**PRKD1 – Serine/threonine-protein kinase in Sus scrofa**

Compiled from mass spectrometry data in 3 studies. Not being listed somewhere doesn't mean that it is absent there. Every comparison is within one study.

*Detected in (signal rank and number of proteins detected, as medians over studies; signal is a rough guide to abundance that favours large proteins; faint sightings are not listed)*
- longissimus dorsi muscle; #3400 of 5100 (1 study)
- lung; #4200 of 6100 (1 study)
- pancreatic ductal organoids; #5400 of 8300 (1 study)

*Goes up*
- 6 months vs 0 months old, small-body Lijiang pigs, in longissimus dorsi muscle of small-body Lijiang pigs: 5.8× (n=3)